== Glutathione transport system permease protein GsiD (BP2394), Bordetella pertussis ==

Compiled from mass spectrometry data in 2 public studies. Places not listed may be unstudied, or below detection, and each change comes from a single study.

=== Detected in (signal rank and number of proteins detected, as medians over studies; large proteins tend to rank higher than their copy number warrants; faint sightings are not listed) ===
* cultured cells: no. 1400 of 2300 (1 study)

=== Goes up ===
* hfq deletion vs wild type, both in iron-replete medium [Bordetella pertussis Tohama I cultured in Steiner-Scholte medium]: 3.4× (n=4)

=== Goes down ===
* iron-depleted vs iron-replete medium, hfq mutant [Bordetella pertussis Tohama I cultured in Steiner-Scholte medium]: 4.6× (n=4)
* 50 mM MgSO4 modulating conditions vs non-modulating conditions, in wild type [Bordetella pertussis Tohama I cells grown in Stainer-Scholte medium]: 1.9× (n=5)